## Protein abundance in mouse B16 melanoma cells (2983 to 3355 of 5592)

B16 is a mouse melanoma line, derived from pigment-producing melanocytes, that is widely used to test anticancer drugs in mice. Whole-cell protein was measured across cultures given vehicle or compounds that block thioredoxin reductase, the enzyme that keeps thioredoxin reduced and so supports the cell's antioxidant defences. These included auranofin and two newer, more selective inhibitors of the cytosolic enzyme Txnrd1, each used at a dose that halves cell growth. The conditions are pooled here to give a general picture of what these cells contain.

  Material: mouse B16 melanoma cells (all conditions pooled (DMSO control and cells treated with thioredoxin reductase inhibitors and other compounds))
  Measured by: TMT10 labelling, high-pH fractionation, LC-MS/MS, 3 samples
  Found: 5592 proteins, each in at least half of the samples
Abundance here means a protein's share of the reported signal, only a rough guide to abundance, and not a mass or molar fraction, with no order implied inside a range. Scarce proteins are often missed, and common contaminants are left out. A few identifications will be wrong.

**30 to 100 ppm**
  Abat
  Abcc4
  Abhd10
  Acp2
  Acsl5
  Actr1a
  Adam10
  Adck2
  Add3
  Adgrl2
  Agpat4
  Akap8l
  Alkbh3
  Anln
  Apoo
  Arih2
  Arl2bp
  Arl8b
  Armh3
  Asap1
  Asrgl1
  Atg16l1
  Atp6ap1
  Atxn3
  Baz1a
  Brd2
  Bri3bp
  Ca13
  Ca14
  Camsap1
  Camsap2
  Cbfb
  Ccdc174
  Ccdc50
  Ccnd2
  Cd151
  Cdc34
  Cdh2
  Cdk4
  Cdk5rap2
  Cdkn1a
  Cdr2l
  Cenpv
  Cert1
  Cetn2
  Chchd2
  Chchd4
  Chid1
  Chmp7
  Clcc1
  Cnot10
  Commd6
  Copz2
  Cox17
  Cox5a
  Cox5b
  Cpe
  Cpsf1
  Cpsf7
  Crlf3
  Csrp2
  Cstf1
  Cstf2
  Ctps2
  Cyth1
  D17h6s53e
  Dars2
  Dbr1
  Dcaf5
  Dctn5
  Dda1
  Ddx51
  Dennd4c
  Deptor
  Derl1
  Dgke
  Dglucy
  Dhcr24
  Dlgap4
  Dnaaf5
  Dnajb2
  Dnajc19
  Dnajc5
  Dnase2
  Dph5
  Dus3l
  Dusp3
  Dynlrb1
  Dyrk1a
  Echdc3
  Eif1ax
  Eif2b2
  Eif4a2
  Enoph1
  Enpp5
  Entpd5
  Epn1
  Ercc3
  Espl1
  Etnk1
  Exosc1
  Exosc5
  Exosc6
  Exosc9
  Ezh2
  Fam76b
  Fau
  Fbxo30
  Fbxo42
  Fbxo7
  Fcho2
  Fhod1
  Fis1
  Fnbp4
  Foxk2
  Fto
  Fuca1
  Fv4
  Gadd45gip1
  Gale
  Galnt1
  Gcat
  Gcfc2
  Ggct
  Gid8
  Gins4
  Glrx5
  Gng5
  Gosr2
  Grk2
  Gsdme
  Gtf2e1
  Gtf2h1
  Gtf3c3
  H1-6
  H2bc26
  H2bc7/H2bc12/H2bc3/…
  Haus3
  Haus7
  Hddc2
  Hdhd2
  Hdhd5
  Helb
  Hgh1
  Hmgn3
  Hps5
  Hscb
  Hsd17b10
  Hsd17b8
  Hspa13
  Igf2bp1
  Ikbkg
  Imp3
  Ints2
  Ints9
  Ipo11
  Irak4
  Ireb2
  Irf2bpl
  Isoc1
  Isyna1
  Jpt1
  Katnal1
  Lpp
  Lrch3
  Lrrc57
  Lsg1
  Lsm8
  Lxn
  Maea
  Mak16
  Map1a
  Mapre2
  Mavs
  Mcat
  Mcts2
  Med17
  Mepce
  Mfap1b/Mfap1a
  Mical3
  Micos10
  Mipep
  Mkrn2
  Mlph
  Mob1a
  Mpdz
  Mrpl16
  Mrpl22
  Mrpl38
  Mrpl4
  Mrpl50
  Mrps17
  Mrps2
  Mrps33
  Mrps34
  Mta3
  Mtpap
  Mvd
  Nanp
  Nbn
  Ncbp2
  Ncoa5
  Ndrg3
  Ndufb6
  Ndufb7
  Ndufs6
  Nelfb
  Nnmt
  Noc4l
  Nom1
  Nrp2
  Nubp2
  Nucb2
  Nudt2
  Oard1
  Ociad1
  Osbpl8
  Otud6b
  Oxr1
  Pacsin3
  Pafah2
  Pak4
  Parl
  Pcmtd2
  Pctp
  Pdcd2
  Pdgfrb
  Pea15
  Pef1
  Pex14
  Pex3
  Pgam5
  Pgpep1
  Piezo1
  Pigk
  Pip4k2b
  Pld3
  Pml
  Pmvk
  Pola2
  Pold3
  Polr1f
  Polr2e
  Pom121
  Ppp1r11
  Ppp1r8
  Ppp4r3b
  Ppt2
  Prc1
  Prepl
  Prkab1
  Prpf38b
  Psmd10
  Ptbp2
  Ptges2
  Ptgr3
  Ptpmt1
  Ptpn2
  Pttg1ip
  Qrich1
  Qsox2
  Rab39b
  Rab3a
  Rab43
  Ranbp9
  Rbm7
  Rcl1
  Rdh14
  Rela
  Rmdn1
  Rmdn3
  Rmnd5a
  Rnaseh2b
  Rnf181
  Rpa2
  Rpl7l1
  Rps10
  Rrp9
  Rusf1
  Rybp
  Saraf
  Sardh
  Sash1
  Sbf1
  Scaf4
  Scaf8
  Scamp3
  Scamp5
  Sco1
  Sec11c
  Sec62
  Sfn
  Sfr1
  Sh3glb1
  Shoc2
  Sirpa
  Slain2
  Slc16a3
  Smndc1
  Smyd5
  Snap23
  Snapin
  Snrpg
  Snx30
  Snx7
  Soat1
  Sos1
  Spryd4
  Srxn1
  Ssr1
  Ssu72
  St3gal4
  Stk4
  Stx18
  Stx4
  Sumo2
  Supv3l1
  Surf4
  Suz12
  Sypl1
  Taco1
  Tamm41
  Tapt1
  Tbc1d10a
  Tbc1d10b
  Tbc1d13
  Tdrkh
  Tex10
  Tlk2
  Tm7sf3
  Tma16
  Tmem11
  Tmem126a
  Tmem209
  Tmem30a
  Tmsb10/Tmsb4x
  Tmtc3
  Top3b
  Tor1a
  Tox4
  Tpmt
  Tradd
  Trappc2l
  Trappc5
  Trim33
  Trmt112
  Tsc2
  Tyms
  Uaca
  Ube2d3
  Ube2j1
  Ube2r2
  Ube4a
  Ubl5
  Ubp1
  Ubqln1
  Ubxn6
  Upf3b
  Uqcc2
  Uri1
  Vipas39
  Washc3
  Wdr45
  Wdr45b
  Wdr46
  Wdr48
  Wdr7
  Yars2
  Yipf3
  Zc3h4
  Zmynd8
  Znf330
  Znf512